## Cd5l, CD5 antigen-like in Rattus norvegicus [Q4KM75]

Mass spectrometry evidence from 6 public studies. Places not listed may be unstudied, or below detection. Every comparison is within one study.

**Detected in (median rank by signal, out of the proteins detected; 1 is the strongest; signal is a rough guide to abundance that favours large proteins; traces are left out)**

- blood serum | no. 81 of 660 (2 studies, 62 to 100)
- blood plasma | no. 110 of 210 (2 studies)
- cerebrospinal fluid | no. 260 of 990 (1 study)

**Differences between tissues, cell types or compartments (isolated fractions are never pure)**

- defect callus with scaffold vs contralateral bone, diabetic rats, 21 days — femoral bone tissue of rats — 2.2× higher (n=4)